Cytochrome b (PA4430), Pseudomonas aeruginosa

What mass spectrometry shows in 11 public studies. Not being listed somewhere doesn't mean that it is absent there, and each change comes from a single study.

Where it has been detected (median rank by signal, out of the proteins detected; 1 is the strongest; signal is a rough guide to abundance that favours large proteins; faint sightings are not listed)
* cultured cells (Pseudomonas aeruginosa with Pseudomonas phage WCHPA-P1) — no. 160 of 3400 (1 study)
* intracellular in epithelial cells (Pseudomonas aeruginosa with Homo sapiens) — no. 570 of 4200 (1 study)
* cultured cells (Pseudomonas aeruginosa with Pseudomonas phage phiKZ) — no. 510 of 3000 (2 studies, 280 to 730)
* cultured cells — no. 800 of 2800 (9 studies, middle half 390 to 830)

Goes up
* Pseudomonas aeruginosa clinical isolate LESB58 grown in cation-adjusted Mueller-Hinton broth | carbenicillin (4 h) vs untreated 4 h control | 1.8× (n=4)